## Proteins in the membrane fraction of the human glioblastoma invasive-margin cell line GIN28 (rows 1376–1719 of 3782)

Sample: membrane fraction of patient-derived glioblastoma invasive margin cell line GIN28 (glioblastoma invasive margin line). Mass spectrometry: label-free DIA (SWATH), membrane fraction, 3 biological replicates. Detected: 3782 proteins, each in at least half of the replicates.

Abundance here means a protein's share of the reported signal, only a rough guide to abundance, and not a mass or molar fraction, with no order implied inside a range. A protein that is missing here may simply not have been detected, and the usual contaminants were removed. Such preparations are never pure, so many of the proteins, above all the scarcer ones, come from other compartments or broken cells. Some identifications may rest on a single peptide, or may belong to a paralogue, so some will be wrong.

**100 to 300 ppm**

| Gene name | Accession |
| --- | --- |
| ACAT2 | Q9BWD1 |
| ACP1 | P24666 |
| ADSL | P30566 |
| AIMP2 | Q13155 |
| APOO | Q9BUR5 |
| ARFGAP1 | Q8N6T3 |
| ARMC1 | Q9NVT9 |
| ARPC5L | Q9BPX5 |
| BLVRA | P53004 |
| BTN3A3 | O00478 |
| CAPN5 | O15484 |
| CARS1 | P49589 |
| CERS2 | Q96G23 |
| CHORDC1 | Q9UHD1 |
| CISD1 | Q9NZ45 |
| CKAP5 | Q14008 |
| CLNS1A | P54105 |
| CLTA | P09496 |
| CYFIP1 | Q7L576 |
| CZIB | Q9NWV4 |
| DAGLB | Q8NCG7 |
| DBT | P11182 |
| DHRS7 | Q9Y394 |
| DNAJA2 | O60884 |
| DNAJA3 | Q96EY1 |
| DNAJC11 | Q9NVH1 |
| DNAJC8 | O75937 |
| DYNC1LI1 | Q9Y6G9 |
| ECI1 | P42126 |
| EEF1E1 | O43324 |
| EHD4 | Q9H223 |
| EIF3H | O15372 |
| ELOVL5 | Q9NYP7 |
| FDFT1 | P37268 |
| FKBP7 | Q9Y680 |
| G6PC3 | Q9BUM1 |
| GHITM | Q9H3K2 |
| GLB1 | P16278 |
| GLT8D1 | Q68CQ7 |
| GNG12 | Q9UBI6 |
| GRB2 | P62993 |
| GSN | P06396 |
| HACD2 | Q6Y1H2 |
| HIBCH | Q6NVY1 |
| HNRNPDL | O14979 |
| HTATIP2 | Q9BUP3 |
| IER3IP1 | Q9Y5U9 |
| KPNA2 | P52292 |
| LACTB | P83111 |
| LAMB2 | P55268 |
| LAMTOR2 | Q9Y2Q5 |
| LARS1 | Q9P2J5 |
| MAPK1 | P28482 |
| MAPRE1 | Q15691 |
| METAP2 | P50579 |
| MRPL2 | Q5T653 |
| MRPL3 | P09001 |
| MRPL38 | Q96DV4 |
| MRPL39 | Q9NYK5 |
| MRPS27 | Q92552 |
| MRPS28 | Q9Y2Q9 |
| MRTO4 | Q9UKD2 |
| NAA50 | Q9GZZ1 |
| NANS | Q9NR45 |
| NCKAP1 | Q9Y2A7 |
| NDUFA7 | O95182 |
| NDUFAF3 | Q9BU61 |
| NDUFB11 | Q9NX14 |
| NRDC | O43847 |
| NRP1 | O14786 |
| NUTF2 | P61970 |
| PALM2AKAP2 | Q9Y2D5 |
| PC | P11498 |
| PCYOX1L | Q8NBM8 |
| PFKL | P17858 |
| PIGK | Q92643 |
| PLBD2 | Q8NHP8 |
| POFUT2 | Q9Y2G5 |
| PPP3CA | Q08209 |
| PPP4C | P60510 |
| PSMC4 | P43686 |
| PSMD4 | P55036 |
| PSMD5 | Q16401 |
| PSMG1 | O95456 |
| PXDN | Q92626 |
| ROR1 | Q01973 |
| RP2 | O75695 |
| RPS27L | Q71UM5 |
| RPS4Y1 | P22090 |
| SCCPDH | Q8NBX0 |
| SCFD2 | Q8WU76 |
| SDF2L1 | Q9HCN8 |
| SDHD | O14521 |
| SEC24C | P53992 |
| SH3GL1 | Q99961 |
| SLC1A4 | P43007 |
| SLFN5 | Q08AF3 |
| SQSTM1 | Q13501 |
| SRP54 | P61011 |
| SRP68 | Q9UHB9 |
| STAT1 | P42224 |
| TAP2 | Q03519 |
| TARDBP | Q13148 |
| TBCB | Q99426 |
| TFAM | Q00059 |
| TIAL1 | Q01085 |
| TMEM11 | P17152 |
| TMEM126A | Q9H061 |
| TMEM214 | Q6NUQ4 |
| TNC | P24821 |
| TOP2B | Q02880 |
| TPM2 | P07951 |
| TXNRD1 | Q16881 |
| UACA | Q9BZF9 |
| UBAP2L | Q14157 |
| UBL5 | Q9BZL1 |
| VBP1 | P61758 |
| ZYX | Q15942 |

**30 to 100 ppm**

| Symbol | Protein id |
| --- | --- |
| ABCC4 | O15439 |
| ABCF1 | Q8NE71 |
| ACACA | Q13085 |
| ACOX1 | Q15067 |
| ADAMTS1 | Q9UHI8 |
| AHNAK2 | Q8IVF2 |
| AIG1 | Q9NVV5 |
| ALG5 | Q9Y673 |
| AP3D1 | O14617 |
| APRT | P07741 |
| ARL3 | P36405 |
| ARL6IP1 | Q15041 |
| ATXN2L | Q8WWM7 |
| AXL | P30530 |
| BAG2 | O95816 |
| BCKDHB | P21953 |
| BLMH | Q13867 |
| BOLA2 | Q9H3K6 |
| CALM1/CALM2/CALM3 | P0DP23 |
| CCDC51 | Q96ER9 |
| CCN1 | O00622 |
| CHMP4B | Q9H444 |
| CLCN3 | P51790 |
| CLPTM1 | O96005 |
| CNBP | P62633 |
| COL5A2 | P05997 |
| COMMD9 | Q9P000 |
| COPZ1 | P61923 |
| COX5A | P20674 |
| COX7A2 | P14406 |
| CSK | P41240 |
| CTSA | P10619 |
| CTSL | P07711 |
| CTTN | Q14247 |
| CUL1 | Q13616 |
| DCXR | Q7Z4W1 |
| DDB1 | Q16531 |
| DDX24 | Q9GZR7 |
| DHRS7B | Q6IAN0 |
| DIAPH1 | O60610 |
| DNAAF5 | Q86Y56 |
| DNAJC5 | Q9H3Z4 |
| DNAJC7 | Q99615 |
| DYNLRB1 | Q9NP97 |
| EIF2AK2 | P19525 |
| EIF2B1 | Q14232 |
| EMC3 | Q9P0I2 |
| EMC6 | Q9BV81 |
| ENAH | Q8N8S7 |
| ERBIN | Q96RT1 |
| ERGIC2 | Q96RQ1 |
| ERO1A | Q96HE7 |
| ESYT2 | A0FGR8 |
| ETHE1 | O95571 |
| FAM234A | Q9H0X4 |
| FAR1 | Q8WVX9 |
| FEN1 | P39748 |
| FKBP8 | Q14318 |
| FLOT2 | Q14254 |
| FMR1 | Q06787 |
| FTH1 | P02794 |
| GDI1 | P31150 |
| GLRX3 | O76003 |
| GMPPB | Q9Y5P6 |
| GOLGA3 | Q08378 |
| GPS1 | Q13098 |
| GRHPR | Q9UBQ7 |
| GTF2I | P78347 |
| H6PD | O95479 |
| HCFC1 | P51610 |
| HDAC1 | Q13547 |
| HDGF | P51858 |
| HDHD5 | Q9BXW7 |
| HEG1 | Q9ULI3 |
| HMGB3 | O15347 |
| HMOX1 | P09601 |
| HPCAL1 | P37235 |
| IARS2 | Q9NSE4 |
| IGF2BP3 | O00425 |
| ITGA6 | P23229 |
| KPNA6 | O60684 |
| LAMTOR3 | Q9UHA4 |
| LDLRAP1 | Q5SW96 |
| LIMA1 | Q9UHB6 |
| LNPEP | Q9UIQ6 |
| LOX | P28300 |
| LOXL1 | Q08397 |
| LYPLA1 | O75608 |
| MAP1LC3B2/MAP1LC3B | A6NCE7 |
| MARS1 | P56192 |
| MATR3 | P43243 |
| MCAM | P43121 |
| MCCC2 | Q9HCC0 |
| MICOS13 | Q5XKP0 |
| MPC2 | O95563 |
| MRPL10 | Q7Z7H8 |
| MRPL13 | Q9BYD1 |
| MRPL16 | Q9NX20 |
| MRPL19 | P49406 |
| MRPL22 | Q9NWU5 |
| MRPL27 | Q9P0M9 |
| MRPL28 | Q13084 |
| MRPL37 | Q9BZE1 |
| MRPL4 | Q9BYD3 |
| MRPL45 | Q9BRJ2 |
| MRPS18B | Q9Y676 |
| MRPS33 | Q9Y291 |
| MRRF | Q96E11 |
| MSI2 | Q96DH6 |
| MYG1 | Q9HB07 |
| MYO5A | Q9Y4I1 |
| NAA10 | P41227 |
| NAA25 | Q14CX7 |
| NDC1 | Q9BTX1 |
| NDUFAF2 | Q8N183 |
| NDUFB9 | Q9Y6M9 |
| NDUFS5 | O43920 |
| NHERF2 | Q15599 |
| NLN | Q9BYT8 |
| NPC1 | O15118 |
| NPC2 | P61916 |
| NRP2 | O60462 |
| NSUN2 | Q08J23 |
| NUDT21 | O43809 |
| OSBP | P22059 |
| OTUB1 | Q96FW1 |
| OTUD6B | Q8N6M0 |
| OXSR1 | O95747 |
| P3H4 | Q92791 |
| PABPN1/BCL2L2 | Q86U42 |
| PAIP1 | Q9H074 |
| PARP1 | P09874 |
| PDCD10 | Q9BUL8 |
| PDK3 | Q15120 |
| PEF1 | Q9UBV8 |
| PEPD | P12955 |
| PEX14 | O75381 |
| PFDN2 | Q9UHV9 |
| PGM3 | O95394 |
| PI4K2A | Q9BTU6 |
| PIGT | Q969N2 |
| PITRM1 | Q5JRX3 |
| PLD3 | Q8IV08 |
| PLSCR1 | O15162 |
| PLXNA1 | Q9UIW2 |
| PNPT1 | Q8TCS8 |
| PPA2 | Q9H2U2 |
| PPID | Q08752 |
| PPIH | O43447 |
| PPP1R18 | Q6NYC8 |
| PPP2R2A | P63151 |
| PRMT5 | O14744 |
| PRRC1 | Q96M27 |
| PSAT1 | Q9Y617 |
| PSMC6 | P62333 |
| PSME3 | P61289 |
| PSPC1 | Q8WXF1 |
| PTP4A2 | Q12974 |
| PTRH1 | Q86Y79 |
| PTRH2 | Q9Y3E5 |
| PURB | Q96QR8 |
| PXK | Q7Z7A4 |
| PYGL | P06737 |
| QRSL1 | Q9H0R6 |
| QTRT1 | Q9BXR0 |
| RAB11A | P62491 |
| RANGAP1 | P46060 |
| RAP2C | Q9Y3L5 |
| RBBP4 | Q09028 |
| RBM4B | Q9BQ04 |
| RFC5 | P40937 |
| RHEB | Q15382 |
| RHOT2 | Q8IXI1 |
| RIDA | P52758 |
| RMDN1 | Q96DB5 |
| RPA2 | P15927 |
| RPP30 | P78346 |
| RTCA | O00442 |
| SAE1 | Q9UBE0 |
| SAR1B | Q9Y6B6 |
| SARS2 | Q9NP81 |
| SCAMP4 | Q969E2 |
| SCRN1 | Q12765 |
| SDCBP | O00560 |
| SEC13 | P55735 |
| SEC23B | Q15437 |
| SELENOH | Q8IZQ5 |
| SEPTIN6 | Q14141 |
| SF3B3 | Q15393 |
| SGTA | O43765 |
| SKIC2 | Q15477 |
| SNRPD2 | P62316 |
| SNTB1 | Q13884 |
| SNU13 | P55769 |
| SNX1 | Q13596 |
| SORBS2 | O94875 |
| SPTLC1 | O15269 |
| SQOR | Q9Y6N5 |
| STK24 | Q9Y6E0 |
| STX7 | O15400 |
| STXBP1 | P61764 |
| SYNJ2BP | P57105 |
| SYVN1 | Q86TM6 |
| TAP1 | Q03518 |
| TCEA1 | P23193 |
| THBS1 | P07996 |
| TIMM13 | Q9Y5L4 |
| TMBIM6 | P55061 |
| TMEM119 | Q4V9L6 |
| TMEM70 | Q9BUB7 |
| TOR2A | Q5JU69 |
| TRIP11 | Q15643 |
| TUBGCP2 | Q9BSJ2 |
| TUBGCP3 | Q96CW5 |
| UBA3 | Q8TBC4 |
| UBE2K | P61086 |
| UBFD1 | O14562 |
| UQCR11 | O14957 |
| USP9X | Q93008 |
| VARS1 | P26640 |
| VMP1 | Q96GC9 |
| WDFY1 | Q8IWB7 |
| WDR45B | Q5MNZ6 |
| YIF1A | O95070 |
| YIPF3 | Q9GZM5 |
| ZW10 | O43264 |